== Oryza sativa BSK1-2 Serine/threonine-protein kinase BSK1-2 [Q336V9] ==

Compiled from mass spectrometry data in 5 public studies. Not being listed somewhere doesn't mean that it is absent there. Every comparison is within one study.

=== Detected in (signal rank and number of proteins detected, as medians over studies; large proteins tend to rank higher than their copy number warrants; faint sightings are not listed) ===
leaf (Oryza sativa with Magnaporthe oryzae) — #900 of 2300 (1 study)
leaf — #2800 of 6800 (4 studies, 1500 to 3600)
shoot — #2700 of 4300 (1 study)
shoot (Oryza sativa with Rhizoctonia solani) — #2800 of 4300 (1 study)

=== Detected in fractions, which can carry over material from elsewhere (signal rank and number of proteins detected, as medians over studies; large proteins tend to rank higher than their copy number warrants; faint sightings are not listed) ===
shoot, extracellular vesicles — #640 of 3900 (1 study)
shoot, extracellular vesicles (Oryza sativa with Rhizoctonia solani) — #720 of 3300 (1 study)

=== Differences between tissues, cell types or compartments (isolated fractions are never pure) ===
seed vs leaf [Oryza sativa]: 2.5× lower (n=3)